== MKL2 (MKL1/myocardin like 2) in Homo sapiens ==

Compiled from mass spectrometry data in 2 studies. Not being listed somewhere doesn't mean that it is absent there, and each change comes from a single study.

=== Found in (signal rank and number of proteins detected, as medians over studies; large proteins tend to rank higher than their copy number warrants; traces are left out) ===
NALM-6 cells | rank 4300 of 8100 (1 study)
K562 cells | rank 5000 of 8100 (1 study)

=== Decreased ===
day 59 duct-like organoids vs day 13 pancreatic progenitors, in pancreatic cells differentiated in vitro from human embryonic stem cell line HUES8: 1.4-fold (n=3)